**SAUSA300_0030 (Putative glycerophosphoryl diester phosphodiesterase) in Staphylococcus aureus**

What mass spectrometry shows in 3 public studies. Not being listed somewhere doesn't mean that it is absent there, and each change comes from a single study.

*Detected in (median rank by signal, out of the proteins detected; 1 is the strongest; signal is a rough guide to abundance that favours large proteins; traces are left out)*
* cultured cells	#880 of 1300 (2 studies, 800 to 950)

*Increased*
* 6 h vs 3 h of growth — cells of Staphylococcus aureus USA300 LAC grown in TSB — 1.8-fold (n=4)
* 16 h vs 3 h of growth — cells of Staphylococcus aureus USA300 LAC grown in TSB — 1.6-fold (n=4)
* cefazolin (16 µg/mL) vs untreated — Staphylococcus aureus USA300 JE2 cultures in BHI broth — 2.2-fold (n=3)